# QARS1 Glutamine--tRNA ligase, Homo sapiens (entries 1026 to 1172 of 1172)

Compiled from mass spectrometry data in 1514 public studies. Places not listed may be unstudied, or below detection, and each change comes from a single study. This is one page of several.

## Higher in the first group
• doxycycline-induced EWSR1-FLI1 knockdown vs untreated — human CHLA-10 Ewing sarcoma cells with doxycycline-inducible EWSR1-FLI1 shRNA — 1.5× (n=3)
• 96 h after BCR stimulation vs before stimulation — primary chronic lymphocytic leukemia B cells from peripheral blood of patients, cultured ex vivo — 1.8× (n=6)
• MG132 vs DMSO in cysteine-free medium — human HEK293T cells — 2.3× (n=4)
• poliovirus (3 h) vs mock — polysomes isolated from human Huh7 cells — 2.1× (n=3)
• poliovirus (4 h) vs mock — polysomes isolated from human Huh7 cells — 1.6× (n=3)
• JC polyomavirus infection (day 21) vs mock infection — small extracellular vesicles from the supernatant of human iPSC-derived astrocytes — 1.8× (n=4)
• JC polyomavirus infection (day 28) vs mock infection — small extracellular vesicles from the supernatant of human iPSC-derived astrocytes — 2.1× (n=4)
• TNFα and IL-1β stimulation (14 days) vs unstimulated — small extracellular vesicles from the supernatant of human iPSC-derived astrocytes — 2× (n=5)
• severe alcohol-related hepatitis vs healthy liver — RIPA-insoluble protein fraction of human liver tissue — 1.9× (n=11)
• fibrotic honeycomb airways vs non-fibrotic control airways — airway cells laser-microdissected from human lung tissue sections — 1.7× (n=6)
• PC3 prostate cancer cells vs benign RWPE-1 cells, both in MEM — human PC3 prostate cancer cells vs human RWPE-1 benign prostate epithelial cells — 2.3× (n=3)
• palbociclib alone (enlarged) vs palbociclib plus Torin1 for 6 days — human RPE1 cells arrested in G1 with palbociclib — 1.4× (n=3)
• 2 days after wounding vs 1 day after wounding — full-thickness skin biopsies from leg wounds of healthy older adults — 1.4× (n=14)
• 7 days after wounding vs 1 day after wounding — full-thickness skin biopsies from leg wounds of healthy older adults — 1.5× (n=14)
• TNF plus cycloheximide (4 h) vs before treatment — culture supernatant of human THP-1 cells — 2× (n=4)
• TNF plus cycloheximide (24 h) vs before treatment — culture supernatant of human THP-1 cells — 3.6× (n=4)

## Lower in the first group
• SARS-CoV-2 infection vs mock — primary human brain astrocytes cultured from healthy cortical tissue — 1.4× (n=3)
• HIV-1 and SARS-CoV-2 co-infection vs mock — primary human brain astrocytes cultured from healthy cortical tissue — 1.4× (n=3)
• day 70 vs day 0 of differentiation — human cerebral organoids derived from stem cells — 1.4× (n=4)
• day 120 vs day 0 of differentiation — human cerebral organoids derived from stem cells — 1.4× (n=4)
• cortical organoids (IDMA medium) vs undifferentiated iPSCs — 10-week cortical organoids differentiated from human induced pluripotent stem cells vs human induced pluripotent stem cells (UCLiOO017-A-1 line) — 2.4× (n=3)
• cortical organoids (BrainPhys medium) vs undifferentiated iPSCs — 10-week cortical organoids differentiated from human induced pluripotent stem cells vs human induced pluripotent stem cells (UCLiOO017-A-1 line) — 2.4× (n=3)
• conversion into adipocyte-like cells vs non-converted fibroblasts — normal human dermal fibroblasts cultured in vitro — 1.9× (n=6)
• 120 days of differentiation vs undifferentiated stem cells — human neocortex-derived neuroepithelial stem cell cultures — 1.6× (n=2)
• 3D bioreactor vs 2D plate culture, supermeres — conditioned medium of human DiFi colorectal cancer cells — 5.8× (n=3)
• neoplastic parenchyma vs histologically healthy acinar parenchyma — microdissected parenchymal regions of pancreas from pancreatic ductal adenocarcinoma patients — 1.6× (n=9)
• hypoxia (1% O2, 1 week) vs normoxia (21% O2) — human HEK293 wild-type cells — 1.6× (n=3)
• chronic heat stress 39 °C for 1 day vs 37 °C, wild type — human HEK293T cells — 1.6× (n=3)
• day 12 of hepatogenic differentiation vs day 0 undifferentiated — human induced pluripotent stem cells undergoing hepatogenic differentiation — 1.8× (n=4)
• day 4 vs day 0 of neuronal differentiation — H9 human embryonic stem cells differentiating into induced neurons by NGN2 induction — 1.5× (n=2)
• day 6 vs day 0 of neuronal differentiation — H9 human embryonic stem cells differentiating into induced neurons by NGN2 induction — 1.4× (n=2)
• day 8 vs day 0 of neuronal differentiation — H9 human embryonic stem cells differentiating into induced neurons by NGN2 induction — 1.6× (n=2)
• day 10 vs day 0 of neuronal differentiation — H9 human embryonic stem cells differentiating into induced neurons by NGN2 induction — 1.5× (n=2)
• day 12 vs day 0 of neuronal differentiation — H9 human embryonic stem cells differentiating into induced neurons by NGN2 induction — 1.6× (n=2)
• 9 days of differentiation vs undifferentiated iPSCs — human iPSC-derived NGN2-induced glial-free excitatory neurons (igNeurons) differentiated from iPSCs — 2.6× (n=3)
• day 40 neurons vs undifferentiated iPSCs — human iPSC-derived NGN2-induced glial-free excitatory neurons (igNeurons) differentiated from iPSCs — 3.1× (n=3)
• day 7 of neuronal induction vs undifferentiated iPSCs — human iPSC-derived cells carrying doxycycline-inducible NGN2, cultured feeder-free — 1.7× (n=3)
• day 14 of neuronal induction vs undifferentiated iPSCs — human iPSC-derived cells carrying doxycycline-inducible NGN2, cultured feeder-free — 1.7× (n=3)
• pro-fibrotic conditions (no bFGF, higher seeding density) vs control (bFGF) — decellularized extracellular matrix deposited by iPSC-derived cardiac fibroblasts — 2.3× (n=3)
• day 10 of neuronal differentiation vs undifferentiated iPSCs — human KOLF2.1J iPSCs differentiated into neurons in culture — 1.7× (n=5)
• day 14 of neuronal differentiation vs undifferentiated iPSCs — human KOLF2.1J iPSCs differentiated into neurons in culture — 1.8× (n=5)
• day 21 of neuronal differentiation vs undifferentiated iPSCs — human KOLF2.1J iPSCs differentiated into neurons in culture — 1.8× (n=5)
• day 28 of neuronal differentiation vs undifferentiated iPSCs — human KOLF2.1J iPSCs differentiated into neurons in culture — 2× (n=5)
• day 7 of differentiation vs day 0 iPSCs — human Ff-I01 iPSCs differentiated into hepatocyte-like cells in 2D culture — 1.4× (n=3)
• day 13 of differentiation vs day 0 iPSCs — human Ff-I01 iPSCs differentiated into hepatocyte-like cells in 2D culture — 1.3× (n=3)
• day 17 of differentiation vs day 0 iPSCs — human Ff-I01 iPSCs differentiated into hepatocyte-like cells in 2D culture — 1.6× (n=2)
• day 15 of differentiation vs day 0, wild type — human LUHMES cells differentiated towards neurons in culture — 1.8× (n=3)
• CL1-5 cell line vs CL1-0 cell line — membrane proteins from human lung adenocarcinoma cell lines — 2.6× (n=3)
• neural progenitor cells vs pluripotent stem cells — neural progenitor cells differentiated from human induced pluripotent stem cells vs human induced pluripotent stem cells — 2.1× (n=6)
• day 120 vs day 40 in hSYN1::dTomato+ neurons — hSYN1::dTomato-positive cells FACS-sorted from telencephalic organoids grown from human H9 dual reporter stem cells — 1.4× (n=3)
• pancreatoblastoma vs normal — formalin-fixed paraffin-embedded pancreas tissue from people — 1.6× (n=9)
• pancreatic ductal adenocarcinoma vs normal — formalin-fixed paraffin-embedded pancreas tissue from people — 1.7× (n=9)
• 500 nM brequinar (7 days) vs DMSO — human PaTu-8902 pancreatic cancer cells — 1.6× (n=3)
• 5 uM brequinar (7 days) vs DMSO — human PaTu-8902 pancreatic cancer cells — 1.8× (n=3)
• day 18 vs day 0 of neuronal induction, 2D culture — human ReNcell neural stem cells differentiated into neurons — 1.4× (n=2)
• 500 nM decitabine vs untreated — human SKOV3-IP1 ovarian cancer cells — 1.8× (n=3)
• SW620 vs SW480 cells — human SW620 colorectal adenocarcinoma cells vs human SW480 colorectal adenocarcinoma cells — 1.4× (n=3)
• H2O2 (60 min) vs untreated — chromatin fraction of human U2OS cells — 1.6× (n=4)
• GRASP55 knockout vs wild type — secreted proteins in culture medium of human WI-26 fibroblasts — 2× (n=4)

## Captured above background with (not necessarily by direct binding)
• GFP-USP11(C318S) pull-down vs GFP alone — anti-GFP pull-downs from human 293 cells — 2.4× (n=3)
• anti-PP4C vs IgG, control shRNA — immunoprecipitates from human 59M ovarian cancer cells — quantified only in ctrl PP4C IP (n=3)
• RUNX1 Ser276 peptide pull-down vs beads only — synthetic peptide pull-downs from human A375 melanoma cell lysate — 5.1× (n=3)
• RUNX1 Leu276 peptide pull-down vs beads only — synthetic peptide pull-downs from human A375 melanoma cell lysate — 6× (n=3)
• NCAP-GFP-His pull-down vs GFP-His alone, both untreated — anti-His pull-downs from human A549 lung carcinoma cells transfected with GFP-His-tagged constructs — 2.1× (n=3)
• FLAG-Usp25 pull-down vs FLAG tag alone, both infected with influenza A H1N1pdm virus — anti-FLAG pull-downs from human A549 cells — 2.3× (n=3)
• p62 pull-down vs IgG control, untreated cells — anti-p62 immunoprecipitates from human A549 cells vs IgG control immunoprecipitates from human A549 cells — 14× (n=4)
• IL-12alpha co-IP vs empty vector, both UV-irradiated — co-immunoprecipitates from transfected human cells — 2.2× (n=3)
• IL-23alpha co-IP vs empty vector, both UV-irradiated — co-immunoprecipitates from transfected human cells — 3× (n=3)
• Sid bait pull-down vs resin without bait, untreated cells — Sid-bait resin pull-downs from human cultured cells — 7.3× (n=3)
• Sid bait pull-down vs resin without bait, monensin-treated cells — Sid-bait resin pull-downs from human cultured cells — 7× (n=3)
• ADAR1 p150 EAA mutant bait vs GFP control bait, no interferon — tagged-bait pull-downs from human Flp-In T-REx 293 cells — 3.1× (n=3)
• anti-Protrudin immunoprecipitation vs no-antibody control — immunoprecipitates from DSP-crosslinked human HCT116 cells — 3.7× (n=3)
• HUWE1 pull-down vs IgG control, parental cells — immunoprecipitates from parental human HCT116 cells — quantified only in Parental HUWE1 IP (n=3)
• HUWE1 pull-down vs IgG control, HUWE1-WT cells — immunoprecipitates from human HCT116 cells with the wild-type HUWE1 cysteine re-introduced at the endogenous locus — quantified only in WT HUWE1 IP (n=3)
• wild-type FUBI-eS30-StHA pull-down vs HASt-GFP pull-down — StrepTactin pull-downs from human HEK293 Flp-In T-REx cells — quantified only in FUBI-eS30 WT (n=3)
• G73,74A FUBI-eS30-StHA pull-down vs HASt-GFP pull-down — StrepTactin pull-downs from human HEK293 Flp-In T-REx cells — quantified only in G73,74A mutant (n=3)
• G74V FUBI-eS30-StHA pull-down vs HASt-GFP pull-down — StrepTactin pull-downs from human HEK293 Flp-In T-REx cells — quantified only in G74V mutant (n=3)
• APEX2-ULK1 vs APEX2 alone, both with non-targeting siRNA — APEX2 proximity-labelling streptavidin pull-downs from human HEK293 Flp-In T-REx cells — 4.5× (n=3)
• APEX2-ULK1 vs APEX2 alone, both with FIP200 siRNA — APEX2 proximity-labelling streptavidin pull-downs from human HEK293 Flp-In T-REx cells — 2.3× (n=3)
• APEX-ABCC4 vs knockout cells without APEX construct, DMSO-treated — streptavidin pull-downs of APEX-ABCC4 proximity labeling in ABCC4-knockout HEK293 cells — quantified only in ABCC4 DMSO (n=2)
• wild-type eGFP-FUS co-IP vs FLAG-eGFP control co-IP — anti-GFP co-IPs from human HEK293T cells expressing eGFP-tagged proteins — quantified only in WT FUS (n=3)
• P525L eGFP-FUS co-IP vs FLAG-eGFP control co-IP — anti-GFP co-IPs from human HEK293T cells expressing eGFP-tagged proteins — quantified only in P525L FUS (n=3)
• anti-FLAG pull-down of 3xFLAG-RIPK2 vs IgG control pull-down — immunoprecipitates from RIPK2-knockout human HEK293T cells transfected with RIPK2 constructs — quantified only in RIPK2-FLAG (n=4)
• anti-FLAG pull-down of cytoplasmic (NES) 3xFLAG-RIPK2 vs IgG control pull-down — immunoprecipitates from RIPK2-knockout human HEK293T cells transfected with RIPK2 constructs — quantified only in NES RIPK2-FLAG (n=4)
• Ap3A photoaffinity probe with UV vs beads only — streptavidin pull-downs from human HEK293T cell lysate — 11× (n=3)
• Ap3A photoaffinity probe vs control compound con-1 — streptavidin pull-downs from human HEK293T cell lysate — 12× (n=3)
• Ap3A photoaffinity probe with UV vs without UV — streptavidin pull-downs from human HEK293T cell lysate — 14× (n=3)
• APEX2-SEC12 vs APEX2 alone, in parental cells — human 293T cells expressing APEX2 alone or APEX2-tagged ER exit site components — 6.4× (n=4)
• APEX2-SEC13 vs APEX2 alone, in parental cells — human 293T cells expressing APEX2 alone or APEX2-tagged ER exit site components — 7.4× (n=4)
• APEX2-SEC23B vs APEX2 alone, in parental cells — human 293T cells expressing APEX2 alone or APEX2-tagged ER exit site components — 5.8× (n=4)
• APEX2-SEC24A vs APEX2 alone, in parental cells — human 293T cells expressing APEX2 alone or APEX2-tagged ER exit site components — 6.8× (n=4); this study has 8 more such comparisons
• FAM134C homodimer pull-down vs Venus fragments alone — anti-GFP pull-downs from human HEK293T cells transiently expressing split-Venus fragments — 2.3× (n=3)
• HA-NS1 (F103/M106, G184) pull-down vs untransfected control — anti-HA pull-downs from human HEK293T cells — 2.9× (n=4)
• anti-GFP vs anti-IgG pull-down, cells expressing GFP — immunoprecipitates from human HEK293T cells — 7.6× (n=3)
• anti-GFP vs anti-IgG pull-down, cells expressing GFP-SPP — immunoprecipitates from human HEK293T cells — 32× (n=3)
• anti-GFP vs anti-IgG pull-down, cells expressing mRFP-Q74 and GFP — immunoprecipitates from human HEK293T cells — 12× (n=3)
• anti-GFP vs anti-IgG pull-down, cells expressing mRFP-Q74 and GFP-SPP — immunoprecipitates from human HEK293T cells — quantified only in anti-GFP, Q74+SPP (n=3)
• AIFM1-HA pull-down vs mock — anti-HA pull-downs from human HEK293T AIFM1 knockout cells — 4.7× (n=4)
• BBS4-GFP pull-down vs GFP alone — anti-GFP pull-downs from human HEK293T cells transfected with GFP constructs — quantified only in BBS4 bait (n=4)
• BBS6-GFP pull-down vs GFP alone — anti-GFP pull-downs from human HEK293T cells transfected with GFP constructs — quantified only in BBS6 bait (n=4)
• anti-FUS IP vs anti-Flag control IP, wild-type, RNase-treated lysate — immunoprecipitates from human induced pluripotent stem cells — quantified only in WT RNase FUS IP (n=3)
• anti-DCAF1 pull-down vs IgG pull-down, VPR08 (150)-treated cells — immunoprecipitates from human JJN3 myeloma cells — 2.1× (n=3)
• Flag-UBL3 pull-down vs Flag empty vector — anti-FLAG pull-downs from human MDA-MB-231 cells — 5.4× (n=3)
• anti-BOLL pull-down vs IgG control pull-down — immunoprecipitates from oocyte-like cells differentiated from human H9 embryonic stem cells with BMP4 and BOLL overexpression — 10× (n=2)
• mouse anti-ITM2B pull-down vs mouse IgG control — anti-ITM2B immunoprecipitates from post-mortem human retina — 25× (n=3, technical repeats)
• ZBTB48 ChIP vs IgG ChIP — anti-telomere-factor ChIP pull-downs of crosslinked chromatin from human U2OS cells — 2.5× (n=4)
• APEX2-ULK1 wild type vs APEX2 alone, both tethered to mitochondria — APEX2 proximity-labelling streptavidin pull-downs from human U2OS Flp-In T-REx cells expressing mitochondria-anchored FRB-FIS1 — 4.2× (n=3)

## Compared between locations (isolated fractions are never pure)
• nucleus vs cytosol, resting cells — Homo sapiens CD4+ T cells — 3.3× lower (n=3)
• membrane/organelle fraction vs cytosol, resting cells — Homo sapiens CD4+ T cells — 2.6× lower (n=3)
• supermeres vs extracellular vesicle pellet, 3D culture — conditioned medium of human DiFi colorectal cancer cells — 11× lower (n=3)
• fibroblastic foci vs IPF alveoli — laser-capture microdissected formalin-fixed lung tissue from humans — 2.5× higher (n=12)
• nuclear vs cytoplasmic fraction, mock-infected — Homo sapiens foreskin fibroblasts — 2.2× lower (n=3)
• red HAVOC partition vs bulk section — FFPE IDH-wild-type glioblastoma tissue sections — 1.7× higher (n=3)
• HBMEC/ciB vs hCMEC/D3 plasma membrane — Homo sapiens plasma membrane — 1.8× higher (n=3)
• plasma membrane vs crude membrane in hCMEC/D3 cells — Homo sapiens hCMEC/D3 cells — 2× lower (n=3)
• nuclear fraction vs cytoplasmic fraction — Homo sapiens HEK293F cells — 2.3× lower (n=4)
• microsomes vs cell lysate — human HEK293T cells expressing cleavable epitope-tagged SEC61b — 1.5× higher (n=3)
• HepG2 cells vs PH5CH hepatocytes — Homo sapiens — 1.8× higher (n=3)
• neurites vs somata, wild-type ZNF804A — Homo sapiens iPSC-derived cortical neurons — 1.8× lower (n=5)
• liver sinusoidal endothelial cells vs hepatocytes — Homo sapiens — 1.8× higher (n=3)
• low-density vs normal-density neutrophils, both from G-CSF-treated donors — Homo sapiens — 1.7× higher (n=6)
• MCF-7 vs HEK293 cells — Homo sapiens — 1.7× lower (n=3)
• MoVes vs small EVs — extracellular vesicles from human MDA-MB-231 breast cancer cells — 2× lower (n=3)
• nucleus vs whole cell input — human neural stem cells — 2.3× lower (n=4)
• nucleus vs cytosol — human neural stem cells — 2.7× lower (n=4)
• islets vs exocrine tissue, non-pregnant — Homo sapiens — 1.7× lower (n=6)
• stroma vs tumor epithelium — Homo sapiens — 2.3× lower (n=15)
• PC3 vs 22RV1 cells, both vehicle controls in full medium — Homo sapiens — 2.6× higher (n=2)
• SCC-25 cells vs HSC-6 cells — Homo sapiens — 2.5× lower (n=3)
• small extracellular vesicles vs cell lysate — human SW480 colorectal cancer cells — 2.1× lower (n=3)
• large extracellular vesicles vs cell lysate — human SW480 colorectal cancer cells — 2.3× lower (n=3)
• small membrane-bound remnants vs cell lysate — human SW480 colorectal cancer cells — 1.7× higher (n=3)
• large extracellular vesicles vs cell lysate — human SW620 colorectal cancer cells — 3.2× lower (n=3)
• small membrane-bound remnants vs cell lysate — human SW620 colorectal cancer cells — 1.8× higher (n=3)
• extracellular vesicles vs whole cell lysate — Homo sapiens trophectoderm stem cells — 1.9× lower (n=6)

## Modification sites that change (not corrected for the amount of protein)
• K187 acetylation (P47897): HDAC3 knockout with catalytically inactive HDAC3 vs wild type — human HAP1 cells — 1.3× lower (n=3)
• K230 acetylation (P47897): HDAC3 knockout with catalytically inactive HDAC3 vs wild type — human HAP1 cells — 1.6× lower (n=3)
• K309 acetylation (P47897): HDAC3 knockout with catalytically inactive HDAC3 vs wild type — human HAP1 cells — 1.7× lower (n=3)
• K421 acetylation (P47897): MS-275 (3 µM, 24 h) vs untreated — human HAP1 cells — 1.4× higher (n=3)
• K628 acetylation (P47897): HDAC3 knockout with catalytically inactive HDAC3 vs wild type — human HAP1 cells — 1.5× lower (n=3)
• K673 acetylation (P47897): HDAC3 knockout with catalytically inactive HDAC3 vs wild type — human HAP1 cells — 1.6× lower (n=3)
• S219 phosphorylation (P47897): vvDD-IL2 vaccinia virus infection vs mock — human PANC-1 pancreatic carcinoma cells — 2.6× higher (n=4)
• S70 phosphorylation (P47897): glucagon vs vehicle — human hepatocellular carcinoma cells, phosphopeptide-enriched — 8.2× higher (n=4)
• S70 phosphorylation (P47897): USP7 inhibitor (4 h) vs untreated — human retinal pigment epithelial cells — 2× higher (n=2)
• T47 phosphorylation (P47897): 30 min anti-IgM stimulation vs unstimulated, both with DMSO solvent — human BL-2 Burkitt lymphoma cells — 6.7× higher (n=2)
• Y491 tyrosine phosphorylation (P47897): CSK inhibitor (120 min) vs DMSO — human DOHH2 B-cell lymphoma cells — 1.8× higher (n=3)
• Y491 phosphotyrosine (P47897): ETC-159 (56 h) vs vehicle — orthotopic xenograft tumours of human HPAF-II pancreatic cancer cells in NSG mice — 1.6× lower (n=5)